Lsmem1 (Protein Lsmem1) in Rattus norvegicus

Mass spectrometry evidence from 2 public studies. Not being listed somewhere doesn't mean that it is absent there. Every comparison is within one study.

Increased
* 1 day of differentiation vs undifferentiated myoblasts [membrane-enriched fraction of rat L6 myoblast cell line differentiated into myotubes]: 3.5x (n=3)
* 3 days of differentiation vs undifferentiated myoblasts [membrane-enriched fraction of rat L6 myoblast cell line differentiated into myotubes]: 5.2x (n=3)
* 7-day myotubes vs undifferentiated myoblasts [membrane-enriched fraction of rat L6 myoblast cell line differentiated into myotubes]: 6.8x (n=3)

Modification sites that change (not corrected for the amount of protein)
* S24 phosphorylation (D3ZU79): aripiprazole vs untreated [differentiated rat L6 myotubes]: 1.9x higher (n=4)